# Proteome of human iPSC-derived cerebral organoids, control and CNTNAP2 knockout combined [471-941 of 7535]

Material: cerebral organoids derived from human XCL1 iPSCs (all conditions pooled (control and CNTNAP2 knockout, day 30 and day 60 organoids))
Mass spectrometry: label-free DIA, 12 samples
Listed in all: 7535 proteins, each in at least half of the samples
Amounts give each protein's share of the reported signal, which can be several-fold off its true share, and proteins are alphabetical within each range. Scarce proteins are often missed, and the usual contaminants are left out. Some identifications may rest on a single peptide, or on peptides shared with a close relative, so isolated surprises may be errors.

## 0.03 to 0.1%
ACOT7, Cytosolic acyl coenzyme A thioester hydrolase [O00154]
AKAP12, A-kinase anchor protein 12 [Q02952]
ANP32B, Acidic leucine-rich nuclear phosphoprotein 32 family member B [Q92688]
ATP5PD, ATP synthase peripheral stalk subunit d, mitochondrial [O75947]
BLMH, Bleomycin hydrolase [Q13867]
BLVRB, Flavin reductase (NADPH) [P30043]
CENPV, Centromere protein V [Q7Z7K6]
CLU, Clusterin [P10909]
CORO1A, Coronin-1A [P31146]
CYB5R3, NADH-cytochrome b5 reductase 3 [P00387]
DDX6, Probable ATP-dependent RNA helicase DDX6 [P26196]
DHX15, ATP-dependent RNA helicase DHX15 [O43143]
EIF4A1, Eukaryotic initiation factor 4A-I [P60842]
ELOC, Elongin-C [Q15369]
ENO3, Beta-enolase [P13929]
FAU, Ubiquitin-like FUBI-ribosomal protein eS30 fusion protein [P62861]
FKBP4, Peptidyl-prolyl cis-trans isomerase FKBP4 [Q02790]
GFPT1, Glutamine--fructose-6-phosphate aminotransferase [isomerizing] 1 [Q06210]
GOPC, Golgi-associated PDZ and coiled-coil motif-containing protein [Q9HD26]
GOT1, Aspartate aminotransferase, cytoplasmic [P17174]
GPX1, Glutathione peroxidase 1 [P07203]
HNRNPUL1, Heterogeneous nuclear ribonucleoprotein U-like protein 1 [Q9BUJ2]
HSD17B10, 3-hydroxyacyl-CoA dehydrogenase type-2 [Q99714]
IDI1, Isopentenyl-diphosphate Delta-isomerase 1 [Q13907]
IGF2R, Cation-independent mannose-6-phosphate receptor [P11717]
KRT19, Keratin, type I cytoskeletal 19 [P08727]
LMNA, Prelamin-A/C [P02545]
LRRC47, Leucine-rich repeat-containing protein 47 [Q8N1G4]
LUM, Lumican [P51884]
NARS1, Asparagine--tRNA ligase, cytoplasmic [O43776]
NEFM, Neurofilament medium polypeptide [P07197]
NME1, Nucleoside diphosphate kinase A [P15531]
NOP58, Nucleolar protein 58 [Q9Y2X3]
NUDC, Nuclear migration protein nudC [Q9Y266]
PAFAH1B1, Platelet-activating factor acetylhydrolase IB subunit beta [P43034]
PHYKPL, 5-phosphohydroxy-L-lysine phospho-lyase [Q8IUZ5]
PRPF8, Pre-mRNA-processing-splicing factor 8 [Q6P2Q9]
PSAP, Prosaposin [P07602]
PSMA3, Proteasome subunit alpha type-3 [P25788]
PSMA4, Proteasome subunit alpha type-4 [P25789]
PSMB2, Proteasome subunit beta type-2 [P49721]
PSMC1, 26S proteasome regulatory subunit 4 [P62191]
PSMD11, 26S proteasome non-ATPase regulatory subunit 11 [O00231]
RAD23B, UV excision repair protein RAD23 homolog B [P54727]
RBM8A, RNA-binding protein 8A [Q9Y5S9]
RPL17, Large ribosomal subunit protein uL22 [P18621]
RPN2, Dolichyl-diphosphooligosaccharide--protein glycosyltransferase subunit 2 [P04844]
RUVBL1, RuvB-like 1 [Q9Y265]
SAR1A, Small COPII coat GTPase SAR1A [Q9NR31]
SCRN1, Secernin-1 [Q12765]
SF3B2, Splicing factor 3B subunit 2 [Q13435]
SGTA, Small glutamine-rich tetratricopeptide repeat-containing protein alpha [O43765]
SHMT2, Serine hydroxymethyltransferase, mitochondrial [P34897]
SNRNP200, U5 small nuclear ribonucleoprotein 200 kDa helicase [O75643]
SOD2, Superoxide dismutase [Mn], mitochondrial [P04179]
SPTAN1, Spectrin alpha chain, non-erythrocytic 1 [Q13813]
SPTBN1, Spectrin beta chain, non-erythrocytic 1 [Q01082]
SRSF9, Serine/arginine-rich splicing factor 9 [Q13242]
SSRP1, FACT complex subunit SSRP1 [Q08945]
TAGLN2, Transgelin-2 [P37802]
TONSL, Tonsoku-like protein [Q96HA7]
TTN, Titin [Q8WZ42]
VCAN, Versican core protein [P13611]
XPNPEP3, Xaa-Pro aminopeptidase 3 [Q9NQH7]

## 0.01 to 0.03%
AASDHPPT, L-aminoadipate-semialdehyde dehydrogenase-phosphopantetheinyl transferase [Q9NRN7]
ABCF1, ATP-binding cassette sub-family F member 1 [Q8NE71]
ACAA2, 3-ketoacyl-CoA thiolase, mitochondrial [P42765]
ACAT1, Acetyl-CoA acetyltransferase, mitochondrial [P24752]
ACLY, ATP-citrate synthase [P53396]
ACTG1, Actin, cytoplasmic 2 [P63261]
ACTL6A, Actin-like protein 6A [O96019]
ACTR1A, Alpha-centractin [P61163]
ADAR, Double-stranded RNA-specific adenosine deaminase [P55265]
ADD1, Alpha-adducin [P35611]
AHSA1, Activator of 90 kDa heat shock protein ATPase homolog 1 [O95433]
AIFM1, Apoptosis-inducing factor 1, mitochondrial [O95831]
AIMP1, Aminoacyl tRNA synthase complex-interacting multifunctional protein 1 [Q12904]
AK1, Adenylate kinase isoenzyme 1 [P00568]
AK2, Adenylate kinase 2, mitochondrial [P54819]
AKR1B1, Aldo-keto reductase family 1 member B1 [P15121]
AKR1E2, 1,5-anhydro-D-fructose reductase [Q96JD6]
AKR7A2, Aflatoxin B1 aldehyde reductase member 2 [O43488]
ALDH2, Aldehyde dehydrogenase, mitochondrial [P05091]
ALDH9A1, 4-trimethylaminobutyraldehyde dehydrogenase [P49189]
AP2B1, AP-2 complex subunit beta [P63010]
APEH, Acylamino-acid-releasing enzyme [P13798]
APRT, Adenine phosphoribosyltransferase [P07741]
ARCN1, Coatomer subunit delta [P48444]
ARF5, ADP-ribosylation factor 5 [P84085]
ARFGAP2, ADP-ribosylation factor GTPase-activating protein 2 [Q8N6H7]
ARL3, ADP-ribosylation factor-like protein 3 [P36405]
ARPC2, Actin-related protein 2/3 complex subunit 2 [O15144]
ARPC3, Actin-related protein 2/3 complex subunit 3 [O15145]
ARPC5, Actin-related protein 2/3 complex subunit 5 [O15511]
ASMTL, Probable bifunctional dTTP/UTP pyrophosphatase/methyltransferase protein [O95671]
ATAT1, Alpha-tubulin N-acetyltransferase 1 [Q5SQI0]
ATIC, Bifunctional purine biosynthesis protein ATIC [P31939]
ATP1A1, Sodium/potassium-transporting ATPase subunit alpha-1 [P05023]
ATP1B3, Sodium/potassium-transporting ATPase subunit beta-3 [P54709]
ATP5F1C, ATP synthase F(1) complex subunit gamma, mitochondrial [P36542]
ATP5IF1, ATPase inhibitor, mitochondrial [Q9UII2]
ATP6V1B2, V-type proton ATPase subunit B, brain isoform [P21281]
BAX, Apoptosis regulator BAX [Q07812]
BCAP31, B-cell receptor-associated protein 31 [P51572]
BCLAF1, Bcl-2-associated transcription factor 1 [Q9NYF8]
BDH2, Dehydrogenase/reductase SDR family member 6 [Q9BUT1]
BLVRA, Biliverdin reductase A [P53004]
BRD3, Bromodomain-containing protein 3 [Q15059]
BUB3, Mitotic checkpoint protein BUB3 [O43684]
BZW1, eIF5-mimic protein 2 [Q7L1Q6]
CALD1, Caldesmon [Q05682]
CAPN1, Calpain-1 catalytic subunit [P07384]
CAPN2, Calpain-2 catalytic subunit [P17655]
CAPRIN1, Caprin-1 [Q14444]
CAPZA2, F-actin-capping protein subunit alpha-2 [P47755]
CASP3, Caspase-3 [P42574]
CBR1, Carbonyl reductase [NADPH] 1 [P16152]
CBX5, Chromobox protein homolog 5 [P45973]
CCAR2, Cell cycle and apoptosis regulator protein 2 [Q8N163]
CDC37, Hsp90 co-chaperone Cdc37 [Q16543]
CDC42, Cell division control protein 42 homolog [P60953]
CFAP20, Cilia- and flagella-associated protein 20 [Q9Y6A4]
CIRBP, Cold-inducible RNA-binding protein [Q14011]
CISD1, CDGSH iron-sulfur domain-containing protein 1 [Q9NZ45]
CISD2, CDGSH iron-sulfur domain-containing protein 2 [Q8N5K1]
CNTFR, Ciliary neurotrophic factor receptor subunit alpha [P26992]
COL14A1, Collagen alpha-1(XIV) chain [Q05707]
COL18A1, Collagen alpha-1(XVIII) chain [P39060]
COPA, Coatomer subunit alpha [P53621]
COPB1, Coatomer subunit beta [P53618]
COPB2, Coatomer subunit beta' [P35606]
COPS3, COP9 signalosome complex subunit 3 [Q9UNS2]
COPS4, COP9 signalosome complex subunit 4 [Q9BT78]
COTL1, Coactosin-like protein [Q14019]
COX5B, Cytochrome c oxidase subunit 5B, mitochondrial [P10606]
CPNE1, Copine-1 [Q99829]
CPSF7, Cleavage and polyadenylation specificity factor subunit 7 [Q8N684]
CRIP2, Cysteine-rich protein 2 [P52943]
CSNK2B, Casein kinase II subunit beta [P67870]
CSRP2, Cysteine and glycine-rich protein 2 [Q16527]
CTNNA1, Catenin alpha-1 [P35221]
CTNNB1, Catenin beta-1 [P35222]
CTPS1, CTP synthase 1 [P17812]
CTSD, Cathepsin D [P07339]
CTTN, Src substrate cortactin [Q14247]
CYB5B, Cytochrome b5 type B [O43169]
CYC1, Cytochrome c1, heme protein, mitochondrial [P08574]
DAD1, Dolichyl-diphosphooligosaccharide--protein glycosyltransferase subunit DAD1 [P61803]
DBNL, Drebrin-like protein [Q9UJU6]
DCLK1, Serine/threonine-protein kinase DCLK1 [O15075]
DCTN1, Dynactin subunit 1 [Q14203]
DCTN2, Dynactin subunit 2 [Q13561]
DCTN3, Dynactin subunit 3 [O75935]
DCX, Neuronal migration protein doublecortin [O43602]
DDB1, DNA damage-binding protein 1 [Q16531]
DDOST, Dolichyl-diphosphooligosaccharide--protein glycosyltransferase 48 kDa subunit [P39656]
DDX1, ATP-dependent RNA helicase DDX1 [Q92499]
DDX3X, ATP-dependent RNA helicase DDX3X [O00571]
DDX5, Probable ATP-dependent RNA helicase DDX5 [P17844]
DES, Desmin [P17661]
DHCR24, Delta(24)-sterol reductase [Q15392]
DLST, Dihydrolipoyllysine-residue succinyltransferase component of 2-oxoglutarate dehydrogenase complex, mitochondrial [P36957]
DNAJA1, DnaJ homolog subfamily A member 1 [P31689]
DNAJA2, DnaJ homolog subfamily A member 2 [O60884]
DTD1, D-aminoacyl-tRNA deacylase 1 [Q8TEA8]
DYNC1I2, Cytoplasmic dynein 1 intermediate chain 2 [Q13409]
DYNC1LI1, Cytoplasmic dynein 1 light intermediate chain 1 [Q9Y6G9]
DYNC1LI2, Cytoplasmic dynein 1 light intermediate chain 2 [O43237]
ECH1, Delta(3,5)-Delta(2,4)-dienoyl-CoA isomerase, mitochondrial [Q13011]
ECI2, Enoyl-CoA delta isomerase 2 [O75521]
EDF1, Endothelial differentiation-related factor 1 [O60869]
EEF1A2, Elongation factor 1-alpha 2 [Q05639]
EFTUD2, 116 kDa U5 small nuclear ribonucleoprotein component [Q15029]
EIF2S2, Eukaryotic translation initiation factor 2 subunit 2 [P20042]
EIF3A, Eukaryotic translation initiation factor 3 subunit A [Q14152]
EIF3B, Eukaryotic translation initiation factor 3 subunit B [P55884]
EIF3E, Eukaryotic translation initiation factor 3 subunit E [P60228]
EIF3F, Eukaryotic translation initiation factor 3 subunit F [O00303]
EIF3H, Eukaryotic translation initiation factor 3 subunit H [O15372]
EIF3K, Eukaryotic translation initiation factor 3 subunit K [Q9UBQ5]
EIF3L, Eukaryotic translation initiation factor 3 subunit L [Q9Y262]
EIF4A2, Eukaryotic initiation factor 4A-II [Q14240]
EIF4B, Eukaryotic translation initiation factor 4B [P23588]
EIF4G2, Eukaryotic translation initiation factor 4 gamma 2 [P78344]
EIF5, Eukaryotic translation initiation factor 5 [P55010]
EMD, Emerin [P50402]
EMILIN1, EMILIN-1 [Q9Y6C2]
EPRS1, Bifunctional glutamate/proline--tRNA ligase [P07814]
ERLIN2, Erlin-2 [O94905]
ERO1A, ERO1-like protein alpha [Q96HE7]
ERP44, Endoplasmic reticulum resident protein 44 [Q9BS26]
ETF1, Eukaryotic peptide chain release factor subunit 1 [P62495]
FAM162A, Protein FAM162A [Q96A26]
FAM98B, Protein FAM98B [Q52LJ0]
FARSB, Phenylalanine--tRNA ligase beta subunit [Q9NSD9]
FEN1, Flap endonuclease 1 [P39748]
FH, Fumarate hydratase, mitochondrial [P07954]
FHL1, Four and a half LIM domains protein 1 [Q13642]
FKBP10, Peptidyl-prolyl cis-trans isomerase FKBP10 [Q96AY3]
FLNB, Filamin-B [O75369]
FLNC, Filamin-C [Q14315]
FN1, Fibronectin [P02751]
FTL, Ferritin light chain [P02792]
G3BP2, Ras GTPase-activating protein-binding protein 2 [Q9UN86]
G6PD, Glucose-6-phosphate 1-dehydrogenase [P11413]
GAA, Lysosomal alpha-glucosidase [P10253]
GAP43, Neuromodulin [P17677]
GARS1, Glycine--tRNA ligase [P41250]
GET3, ATPase GET3 [O43681]
GGCT, Gamma-glutamylcyclotransferase [O75223]
GLOD4, Glyoxalase domain-containing protein 4 [Q9HC38]
GLRX3, Glutaredoxin-3 [O76003]
GLUD1, Glutamate dehydrogenase 1, mitochondrial [P00367]
GNA13, Guanine nucleotide-binding protein subunit alpha-13 [Q14344]
GNAQ, Guanine nucleotide-binding protein G(q) subunit alpha [P50148]
GNB1, Guanine nucleotide-binding protein G(I)/G(S)/G(T) subunit beta-1 [P62873]
GNPDA1, Glucosamine-6-phosphate deaminase 1 [P46926]
GPC1, Glypican-1 [P35052]
GPC4, Glypican-4 [O75487]
GRHPR, Glyoxylate reductase/hydroxypyruvate reductase [Q9UBQ7]
GSTM2, Glutathione S-transferase Mu 2 [P28161]
GSTM3, Glutathione S-transferase Mu 3 [P21266]
GSTO1, Glutathione S-transferase omega-1 [P78417]
GTF2I, General transcription factor II-I [P78347]
H3-3A, Histone H3.3 [P84243]
HACD3, Very-long-chain (3R)-3-hydroxyacyl-CoA dehydratase 3 [Q9P035]
HADHA, Trifunctional enzyme subunit alpha, mitochondrial [P40939]
HADHB, Trifunctional enzyme subunit beta, mitochondrial [P55084]
HAS1, Hyaluronan synthase 1 [Q92839]
HAT1, Histone acetyltransferase type B catalytic subunit [O14929]
HAUS6, HAUS augmin-like complex subunit 6 [Q7Z4H7]
HDAC2, Histone deacetylase 2 [Q92769]
HDGFL2, Hepatoma-derived growth factor-related protein 2 [Q7Z4V5]
HDLBP, Vigilin [Q00341]
HINT1, Adenosine 5'-monophosphoramidase HINT1 [P49773]
HINT2, Adenosine 5'-monophosphoramidase HINT2 [Q9BX68]
HK1, Hexokinase-1 [P19367]
HM13, Signal peptide peptidase [Q8TCT9]
HMGA2, High mobility group protein HMGI-C [P52926]
HNRNPF, Heterogeneous nuclear ribonucleoprotein F [P52597]
HSD17B12, Very-long-chain 3-oxoacyl-CoA reductase [Q53GQ0]
HSD17B4, Peroxisomal multifunctional enzyme type 2 [P51659]
HSDL1, Inactive hydroxysteroid dehydrogenase-like protein 1 [Q3SXM5]
HSPH1, Heat shock protein 105 kDa [Q92598]
IGF2BP2, Insulin-like growth factor 2 mRNA-binding protein 2 [Q9Y6M1]
IMPDH2, Inosine-5'-monophosphate dehydrogenase 2 [P12268]
IPO5, Importin-5 [O00410]
IPO7, Importin-7 [O95373]
ITGB1, Integrin beta-1 [P05556]
IVNS1ABP, Influenza virus NS1A-binding protein [Q9Y6Y0]
JPT1, Jupiter microtubule associated homolog 1 [Q9UK76]
JPT2, Jupiter microtubule associated homolog 2 [Q9H910]
KARS1, Lysine--tRNA ligase [Q15046]
KCTD12, BTB/POZ domain-containing protein KCTD12 [Q96CX2]
KIF5B, Kinesin-1 heavy chain [P33176]
KLC1, Kinesin light chain 1 [Q07866]
KRT18, Keratin, type I cytoskeletal 18 [P05783]
KYAT3, Kynurenine--oxoglutarate transaminase 3 [Q6YP21]
L4
LANCL1, Glutathione S-transferase LANCL1 [O43813]
LARS1, Leucine--tRNA ligase, cytoplasmic [Q9P2J5]
LDHAL6B, L-lactate dehydrogenase A-like 6B [Q9BYZ2]
LLGL1, Lethal(2) giant larvae protein homolog 1 [Q15334]
LNPEP, Leucyl-cystinyl aminopeptidase [Q9UIQ6]
LNPK, Endoplasmic reticulum junction formation protein lunapark [Q9C0E8]
LRRC59, Leucine-rich repeat-containing protein 59 [Q96AG4]
LSAMP, Limbic system-associated membrane protein [Q13449]
LSM2, U6 snRNA-associated Sm-like protein LSm2 [Q9Y333]
LSM3, U6 snRNA-associated Sm-like protein LSm3 [P62310]
LSS, Lanosterol synthase [P48449]
LTA4H, Leukotriene A-4 hydrolase [P09960]
LYPLA1, Acyl-protein thioesterase 1 [O75608]
MAP2K6, Dual specificity mitogen-activated protein kinase kinase 6 [P52564]
MAPRE2, Microtubule-associated protein RP/EB family member 2 [Q15555]
MAPT, Microtubule-associated protein tau [P10636]
MARS1, Methionine--tRNA ligase, cytoplasmic [P56192]
MAT2A, S-adenosylmethionine synthase isoform type-2 [P31153]
MCM2, DNA replication licensing factor MCM2 [P49736]
MCM3, DNA replication licensing factor MCM3 [P25205]
MCM5, DNA replication licensing factor MCM5 [P33992]
MCM6, DNA replication licensing factor MCM6 [Q14566]
MCM7, DNA replication licensing factor MCM7 [P33993]
MEST, Mesoderm-specific transcript homolog protein [Q5EB52]
MLEC, Malectin [Q14165]
MSH6, DNA mismatch repair protein Msh6 [P52701]
MSMO1, Methylsterol monooxygenase 1 [Q15800]
MTA2, Metastasis-associated protein MTA2 [O94776]
MTAP, S-methyl-5'-thioadenosine phosphorylase [Q13126]
MTDH, Protein LYRIC [Q86UE4]
MYEF2, Myelin expression factor 2 [Q9P2K5]
NAPA, Alpha-soluble NSF attachment protein [P54920]
NCKAP1L, Nck-associated protein 1-like [P55160]
NDRG2, Protein NDRG2 [Q9UN36]
NDUFS3, NADH dehydrogenase [ubiquinone] iron-sulfur protein 3, mitochondrial [O75489]
NEFL, Neurofilament light polypeptide [P07196]
NLE1, Notchless protein homolog 1 [Q9NVX2]
NNT, NAD(P) transhydrogenase, mitochondrial [Q13423]
NOP56, Nucleolar protein 56 [O00567]
NPEPPS, Puromycin-sensitive aminopeptidase [P55786]
NSD2, Histone-lysine N-methyltransferase NSD2 [O96028]
NSF, Vesicle-fusing ATPase [P46459]
NUDT21, Cleavage and polyadenylation specificity factor subunit 5 [O43809]
NUDT3, Diphosphoinositol polyphosphate phosphohydrolase 1 [O95989]
NUDT5, ADP-sugar pyrophosphatase [Q9UKK9]
NUMA1, Nuclear mitotic apparatus protein 1 [Q14980]
NUP93, Nuclear pore complex protein Nup93 [Q8N1F7]
OGA, Protein O-GlcNAcase [O60502]
OLA1, Obg-like ATPase 1 [Q9NTK5]
OTUB1, Ubiquitin thioesterase OTUB1 [Q96FW1]
OXSR1, Serine/threonine-protein kinase OSR1 [O95747]
P3H3, Prolyl 3-hydroxylase 3 [Q8IVL6]
P4HA1, Prolyl 4-hydroxylase subunit alpha-1 [P13674]
PABPC4, Polyadenylate-binding protein 4 [Q13310]
PAK2, Serine/threonine-protein kinase PAK 2 [Q13177]
PALM, Paralemmin-1 [O75781]
PDHA1, Pyruvate dehydrogenase E1 component subunit alpha, somatic form, mitochondrial [P08559]
PDHB, Pyruvate dehydrogenase E1 component subunit beta, mitochondrial [P11177]
PDIA5, Protein disulfide-isomerase A5 [Q14554]
PEA15, Astrocytic phosphoprotein PEA-15 [Q15121]
PFDN1, Prefoldin subunit 1 [O60925]
PFDN2, Prefoldin subunit 2 [Q9UHV9]
PFKM, ATP-dependent 6-phosphofructokinase, muscle type [P08237]
PFKP, ATP-dependent 6-phosphofructokinase, platelet type [Q01813]
PGM1, Phosphoglucomutase-1 [P36871]
PGP, Glycerol-3-phosphate phosphatase [A6NDG6]
PGRMC2, Membrane-associated progesterone receptor component 2 [O15173]
PLOD1, Procollagen-lysine,2-oxoglutarate 5-dioxygenase 1 [Q02809]
PLS3, Plastin-3 [P13797]
PNP, Purine nucleoside phosphorylase [P00491]
PODXL, Podocalyxin [O00592]
PPA1, Inorganic pyrophosphatase [Q15181]
PPM1G, Protein phosphatase 1G [O15355]
PPP1CB, Serine/threonine-protein phosphatase PP1-beta catalytic subunit [P62140]
PPP1R12A, Protein phosphatase 1 regulatory subunit 12A [O14974]
PRDX4, Peroxiredoxin-4 [Q13162]
PRPF19, Pre-mRNA-processing factor 19 [Q9UMS4]
PRPH, Peripherin [P41219]
PRXL2A, Peroxiredoxin-like 2A [Q9BRX8]
PSMA2, Proteasome subunit alpha type-2 [P25787]
PSMA7, Proteasome subunit alpha type-7 [O14818]
PSMB3, Proteasome subunit beta type-3 [P49720]
PSMB4, Proteasome subunit beta type-4 [P28070]
PSMB6, Proteasome subunit beta type-6 [P28072]
PSMB7, Proteasome subunit beta type-7 [Q99436]
PSMC2, 26S proteasome regulatory subunit 7 [P35998]
PSMC4, 26S proteasome regulatory subunit 6B [P43686]
PSMC5, 26S proteasome regulatory subunit 8 [P62195]
PSMC6, 26S proteasome regulatory subunit 10B [P62333]
PSMD12, 26S proteasome non-ATPase regulatory subunit 12 [O00232]
PSMD13, 26S proteasome non-ATPase regulatory subunit 13 [Q9UNM6]
PSMD2, 26S proteasome non-ATPase regulatory subunit 2 [Q13200]
PSMD3, 26S proteasome non-ATPase regulatory subunit 3 [O43242]
PSMD6, 26S proteasome non-ATPase regulatory subunit 6 [Q15008]
PSMD7, 26S proteasome non-ATPase regulatory subunit 7 [P51665]
PSME1, Proteasome activator complex subunit 1 [Q06323]
PTBP2, Polypyrimidine tract-binding protein 2 [Q9UKA9]
PTK7, Inactive tyrosine-protein kinase 7 [Q13308]
PTPA, Serine/threonine-protein phosphatase 2A activator [Q15257]
PURB, Transcriptional regulator protein Pur-beta [Q96QR8]
PYCR1, Pyrroline-5-carboxylate reductase 1, mitochondrial [P32322]
PYGB, Glycogen phosphorylase, brain form [P11216]
QDPR, Dihydropteridine reductase [P09417]
QKI, KH domain-containing RNA-binding protein QKI [Q96PU8]
QPRT, Nicotinate-nucleotide pyrophosphorylase [carboxylating] [Q15274]
RAB14, Ras-related protein Rab-14 [P61106]
RAB33B, Ras-related protein Rab-33B [Q9H082]
RALY, RNA-binding protein Raly [Q9UKM9]
RALYL, RNA-binding Raly-like protein [Q86SE5]
RAP1B, Ras-related protein Rap-1b [P61224]
RARS1, Arginine--tRNA ligase, cytoplasmic [P54136]
RB1, Retinoblastoma-associated protein [P06400]
RBBP4, Histone-binding protein RBBP4 [Q09028]
RBM14, RNA-binding protein 14 [Q96PK6]
RCC1, Regulator of chromosome condensation [P18754]
RCN2, Reticulocalbin-2 [Q14257]
RNPS1, RNA-binding protein with serine-rich domain 1 [Q15287]
RPA2, Replication protein A 32 kDa subunit [P15927]
RPAP3, RNA polymerase II-associated protein 3 [Q9H6T3]
RPL24, Large ribosomal subunit protein eL24 [P83731]
RPL26, Large ribosomal subunit protein uL24 [P61254]
RPL31, Large ribosomal subunit protein eL31 [P62899]
RPL36A, Large ribosomal subunit protein eL42 [P83881]
RPL38, Large ribosomal subunit protein eL38 [P63173]
RPLP0, Large ribosomal subunit protein uL10 [P05388]
RPS24, Small ribosomal subunit protein eS24 [P62847]
RTRAF, RNA transcription, translation and transport factor protein [Q9Y224]
RUFY3, Protein RUFY3 [Q7L099]
S100A11, Protein S100-A11 [P31949]
SAFB, Scaffold attachment factor B1 [Q15424]
SAP18, Histone deacetylase complex subunit SAP18 [O00422]
SARS1, Serine--tRNA ligase, cytoplasmic [P49591]
SBF1, Myotubularin-related protein 5 [O95248]
SCD, Stearoyl-CoA desaturase [O00767]
SDHA, Succinate dehydrogenase [ubiquinone] flavoprotein subunit, mitochondrial [P31040]
SEC23A, Protein transport protein Sec23A [Q15436]
SEC24C, Protein transport protein Sec24C [P53992]
SEC31A, Protein transport protein Sec31A [O94979]
SEC61B, Protein transport protein Sec61 subunit beta [P60468]
SERBP1, SERPINE1 mRNA-binding protein 1 [Q8NC51]
SET, Protein SET [Q01105]
SF1, Splicing factor 1 [Q15637]
SF3A1, Splicing factor 3A subunit 1 [Q15459]
SF3B1, Splicing factor 3B subunit 1 [O75533]
SLC17A6, Vesicular glutamate transporter 2 [Q9P2U8]
SLC25A1, Tricarboxylate transport protein, mitochondrial [P53007]
SLC25A6, ADP/ATP translocase 3 [P12236]
SMARCA5, SWI/SNF-related matrix-associated actin-dependent regulator of chromatin subfamily A member 5 [O60264]
SMARCB1, SWI/SNF-related matrix-associated actin-dependent regulator of chromatin subfamily B member 1 [Q12824]
SMC1A, Structural maintenance of chromosomes protein 1A [Q14683]
SMC3, Structural maintenance of chromosomes protein 3 [Q9UQE7]
SND1, Staphylococcal nuclease domain-containing protein 1 [Q7KZF4]
SNRNP40, U5 small nuclear ribonucleoprotein 40 kDa protein [Q96DI7]
SNRPA, U1 small nuclear ribonucleoprotein A [P09012]
SNRPD1, Small nuclear ribonucleoprotein Sm D1 [P62314]
SNU13, NHP2-like protein 1 [P55769]
SON, Protein SON [P18583]
SPCS2, Signal peptidase complex subunit 2 [Q15005]
SRI, Sorcin [P30626]
SSBP1, Single-stranded DNA-binding protein, mitochondrial [Q04837]
SSR1, Translocon-associated protein subunit alpha [P43307]
SSR4, Translocon-associated protein subunit delta [P51571]
STAT1, Signal transducer and activator of transcription 1-alpha/beta [P42224]
STOML2, Stomatin-like protein 2, mitochondrial [Q9UJZ1]
STT3A, Dolichyl-diphosphooligosaccharide--protein glycosyltransferase subunit STT3A [P46977]
STT3B, Dolichyl-diphosphooligosaccharide--protein glycosyltransferase subunit STT3B [Q8TCJ2]
STX7, Syntaxin-7 [O15400]
SUGT1, Protein SGT1 homolog [Q9Y2Z0]
SURF4, Surfeit locus protein 4 [O15260]
TAF15, TATA-binding protein-associated factor 2N [Q92804]
TAGLN3, Transgelin-3 [Q9UI15]
TARS1, Threonine--tRNA ligase 1, cytoplasmic [P26639]
TBCA, Tubulin-specific chaperone A [O75347]
TFAM, Transcription factor A, mitochondrial [Q00059]
TFRC, Transferrin receptor protein 1 [P02786]
THY1, Thy-1 membrane glycoprotein [P04216]
TMED10, Transmembrane emp24 domain-containing protein 10 [P49755]
TMED2, Transmembrane emp24 domain-containing protein 2 [Q15363]
TMEM109, Voltage-gated monoatomic cation channel TMEM109 [Q9BVC6]
TMSB10, Thymosin beta-10 [P63313]
TOP2B, DNA topoisomerase 2-beta [Q02880]
TP53BP1, TP53-binding protein 1 [Q12888]
TPD52L2, Tumor protein D54 [O43399]
TPM1, Tropomyosin alpha-1 chain [P09493]
TRA2A, Transformer-2 protein homolog alpha [Q13595]
TSN, Translin [Q15631]
TXNDC5, Thioredoxin domain-containing protein 5 [Q8NBS9]
TXNL1, Thioredoxin-like protein 1 [O43396]
U2AF2, Splicing factor U2AF 65 kDa subunit [P26368]
UBE2D3, Ubiquitin-conjugating enzyme E2 D3 [P61077]
UBE2L3, Ubiquitin-conjugating enzyme E2 L3 [P68036]
UBE2N, Ubiquitin-conjugating enzyme E2 N [P61088]
UBE2V1, Ubiquitin-conjugating enzyme E2 variant 1 [Q13404]
UBE2V2, Ubiquitin-conjugating enzyme E2 variant 2 [Q15819]
UBFD1, Ubiquitin domain-containing protein UBFD1 [O14562]
UFM1, Ubiquitin-fold modifier 1 [P61960]
UGDH, UDP-glucose 6-dehydrogenase [O60701]
UQCRC1, Cytochrome b-c1 complex subunit 1, mitochondrial [P31930]
UQCRC2, Cytochrome b-c1 complex subunit 2, mitochondrial [P22695]
USP14, Ubiquitin carboxyl-terminal hydrolase 14 [P54578]
VAPB, Vesicle-associated membrane protein-associated protein B/C [O95292]
VARS1, Valine--tRNA ligase [P26640]
VCL, Vinculin [P18206]
VDAC3, Non-selective voltage-gated ion channel VDAC3 [Q9Y277]
VMA21, Vacuolar ATPase assembly integral membrane protein VMA21 [Q3ZAQ7]
VPS28, Vacuolar protein sorting-associated protein 28 homolog [Q9UK41]
WARS1, Tryptophan--tRNA ligase, cytoplasmic [P23381]
XPO1, Exportin-1 [O14980]
YARS1, Tyrosine--tRNA ligase, cytoplasmic [P54577]
ZNF207, BUB3-interacting and GLEBS motif-containing protein ZNF207 [O43670]
ZNF512, Zinc finger protein 512 [Q96ME7]
ZYX, Zyxin [Q15942]